**LOC100527742 Trypsin inhibitor 26 kDa isoform, Glycine max**

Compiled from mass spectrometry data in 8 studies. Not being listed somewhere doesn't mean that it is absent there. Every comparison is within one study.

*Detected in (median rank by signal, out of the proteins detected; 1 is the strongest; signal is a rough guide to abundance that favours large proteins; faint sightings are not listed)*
* alternative protein food — rank 80 of 4300 (1 study)
* root — rank 150 of 5500 (1 study)
* tofu — rank 110 of 1300 (1 study)
* seed — rank 190 of 3500 (1 study)
* tempeh (microbial community with Glycine max) — rank 130 of 1100 (1 study)
* miso (microbial community with Glycine max) — rank 160 of 1200 (1 study)
* radicle — rank 470 of 3100 (1 study)
* leaf — rank 740 of 1900 (3 studies, 710 to 1100)